## Fnip2 Folliculin-interacting protein 2, Mus musculus

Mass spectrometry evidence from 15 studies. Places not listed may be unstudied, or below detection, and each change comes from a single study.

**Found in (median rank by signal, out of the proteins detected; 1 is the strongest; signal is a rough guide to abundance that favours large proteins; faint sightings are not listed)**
- fetal liver HSPCs [#340 of 3800 (1 study)]
- epididymal white adipose tissue [#2900 of 4800 (1 study)]
- bone marrow-derived macrophages [#3700 of 7000 (2 studies, 3400 to 4100)]
- embryonic fibroblasts [#3700 of 6800 (2 studies, 1700 to 5800)]
- IMG microglial cells [#4900 of 7700 (2 studies, 4800 to 5000)]

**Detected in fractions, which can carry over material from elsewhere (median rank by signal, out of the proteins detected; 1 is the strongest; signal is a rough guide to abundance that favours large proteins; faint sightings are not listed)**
- pluripotent stem cells, chromatin [#1600 of 5600 (1 study)]

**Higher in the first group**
- Compound 27 Elovl1 inhibitor (5 days) vs vehicle [cytoplasmic fraction of bone marrow cells from INR leukemic mice co-cultured with bone marrow endothelial cells]: 2.9× (n=3)
- Compound 27 Elovl1 inhibitor (7 days) vs vehicle [membrane fraction of bone marrow cells from INR leukemic mice co-cultured with bone marrow endothelial cells]: 1.7× (n=3)
- Clpp knockout plus Lonp1 knockdown vs control [immortalized mouse embryonic fibroblasts]: quantified only in CLPP KO + LONP1 KD (n=3)
- Lonp1 siRNA knockdown vs non-targeting siRNA, both in Clpp knockout cells [immortalized mouse embryonic fibroblasts]: quantified only in CLPP KO + LONP1 KD (n=3)
- advanced NASH (fibrotic) vs normal [liver of mice]: 2.3× (n=8)

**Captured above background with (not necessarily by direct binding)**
- LysoTag lysosome IP vs mock IP, wild-type VPS35 [anti-HA pull-downs from immortalized mouse embryonic fibroblasts]: quantified only in WT lysosome IP (n=6)

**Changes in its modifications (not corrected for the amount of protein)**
- S588 phosphorylation (Q80TD3): Ybx1 shRNA knockdown vs non-targeting shRNA [mouse Ba/F3 pro-B cells expressing JAK2 V617F]: quantified only in Ybx1 knockdown (n=4)
- S721 phosphorylation (Q80TD3): 24 h of epiblast-like cell induction vs untreated [mouse embryonic stem cells (E14TG2a) differentiated towards epiblast-like cells]: 4.9× higher (n=4)
- S723 phosphorylation (Q80TD3): 24 h of epiblast-like cell induction vs untreated [mouse embryonic stem cells (E14TG2a) differentiated towards epiblast-like cells]: 4.2× higher (n=4)
- S723 phosphorylation (Q80TD3): 72 h of epiblast-like cell induction vs untreated [mouse embryonic stem cells (E14TG2a) differentiated towards epiblast-like cells]: 3.2× lower (n=4)